**Rattus norvegicus Kng1 (Kininogen-1)**

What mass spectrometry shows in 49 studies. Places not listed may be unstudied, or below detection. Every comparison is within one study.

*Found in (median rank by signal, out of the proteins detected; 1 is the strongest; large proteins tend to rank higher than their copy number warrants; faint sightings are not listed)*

* cerebrospinal fluid	no. 61 of 730 (2 studies, 42 to 80)
* blood serum	no. 62 of 660 (2 studies, 59 to 65)
* blood plasma	no. 46 of 230 (3 studies, 39 to 66)
* heart left ventricle	no. 230 of 3400 (3 studies, 100 to 870)
* liver microtissues	no. 150 of 880 (1 study)
* bronchoalveolar lavage fluid	no. 120 of 470 (1 study)
* blood	no. 260 of 1400 (1 study)
* lung	no. 760 of 5100 (3 studies, 640 to 780)
* urine	no. 470 of 1900 (1 study)
* right atrium	no. 840 of 5700 (1 study)
* left atrium	no. 880 of 5600 (1 study)
* right ventricle	no. 980 of 5300 (1 study)
* muscle	no. 510 of 1400 (1 study)
* colon	no. 640 of 1800 (1 study)
* left ventricle	no. 1100 of 5400 (1 study)
* heart	no. 1100 of 4200 (9 studies, middle half 740 to 1200)
* frontal cortex	no. 1200 of 4800 (1 study)
* testis	no. 1100 of 3000 (4 studies, 780 to 3400)
* submandibular gland	no. 1400 of 4700 (1 study)
* heart primordium	no. 1900 of 7200 (1 study)
* trigeminal ganglion	no. 1600 of 4800 (1 study)
* spleen	no. 1200 of 2600 (1 study)
* liver	no. 1400 of 3500 (10 studies, middle half 1100 to 1700)
* neurointermediate lobe of pituitary	no. 2300 of 7800 (1 study)
* skeletal muscle	no. 1400 of 2600 (2 studies, 830 to 1900)
* primitive heart tube	no. 2300 of 7100 (1 study)
* kidney	no. 2000 of 5100 (5 studies, 1000 to 2800)
* heart ventricle	no. 1500 of 2100 (1 study)
* spinal cord	no. 2400 of 5100 (2 studies, 1300 to 3400)
* prostate	no. 2600 of 3900 (1 study)
* hippocampus	no. 5100 of 8500 (2 studies, 4800 to 5300)

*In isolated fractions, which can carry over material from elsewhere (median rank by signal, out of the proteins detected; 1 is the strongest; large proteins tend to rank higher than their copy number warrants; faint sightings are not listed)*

* blood plasma, depleted of abundant proteins	no. 43 of 270 (3 studies, 41 to 54)
* right ventricle, mitochondria	no. 530 of 2500 (1 study)
* liver, microsomes	no. 820 of 5400 (1 study)

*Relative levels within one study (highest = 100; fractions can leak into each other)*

* heart 100, lung 55, testis 48, skeletal muscle 34, down to brain 5
* lung 100, skeletal muscle 28, kidney 21, testis 12

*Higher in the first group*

* colon tissue of rats; TNBS-induced ulcerative colitis vs untreated control: 3.4× (n=3)
* heart tissue of adult male Lewis rats; 25 Gy irradiation vs non-irradiated control, 3 days after: 1.7× (n=3)
* liver of rats; ZSF1 obese HFpEF vs WKY control: 1.7× (n=5)
* lung tissue of rats; 3 h after oleic acid vs before treatment: 5.3× (n=3)
* lung tissue of rats; 6 h after oleic acid vs before treatment: 3.7× (n=3)
* lung tissue of rats; 24 h after oleic acid vs before treatment: 1.6× (n=3)
* spinal cord of adult Sprague-Dawley rats; cryoapplication spinal cord injury site vs intact (15 h): 17× (n=2)

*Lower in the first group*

* liver of adult female Wistar rats; pregnancy (day 18 of gestation) vs non-pregnant: 1.5× (n=7)
* rat 3D liver microtissues (spheroids of hepatocytes); 750 µM phenobarbital (72 h) vs untreated: 1.3× (n=4)

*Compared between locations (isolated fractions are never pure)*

* Rattus norvegicus; brain vs liver: quantified only in liver (n=3)
* femoral bone tissue of rats; defect callus with scaffold vs contralateral bone, non-diabetic rats, 21 days: 1.5× higher (n=4)
* femoral bone tissue of rats; defect callus with scaffold vs contralateral bone, diabetic rats, 21 days: 1.6× higher (n=4)
* Rattus norvegicus; kidney vs lung: 2× lower (n=8, technical repeats)
* Rattus norvegicus; liver vs brain: 5.8× higher (n=8, technical repeats)
* Rattus norvegicus; lung vs kidney: 4.3× higher (n=4)
* Rattus norvegicus; skeletal muscle vs heart: 2.5× lower (n=8, technical repeats)
* Rattus norvegicus; testis vs liver, both fresh frozen: 1.6× lower (n=4)
* Rattus norvegicus; testis vs kidney: 1.6× lower (n=4)